Pleckstrin homology domain containing A6 (PLEKHA6), Sus scrofa

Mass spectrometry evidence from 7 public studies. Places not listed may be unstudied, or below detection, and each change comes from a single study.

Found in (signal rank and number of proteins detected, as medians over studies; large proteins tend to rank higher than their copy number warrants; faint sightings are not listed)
- distal colon; #1200 of 3200 (1 study)
- stomach fundus; #1100 of 2400 (1 study)
- pancreatic ductal organoids; #2200 of 8300 (1 study)
- cecum; #1400 of 3500 (1 study)
- proximal colon; #1700 of 3500 (1 study)
- ileum; #2100 of 3300 (1 study)
- pancreas; #3100 of 6500 (2 studies, 2300 to 3800)
- lung; #2800 of 4600 (1 study)
- caudate nucleus; #3300 of 5100 (1 study)
- lung; #4100 of 6100 (1 study)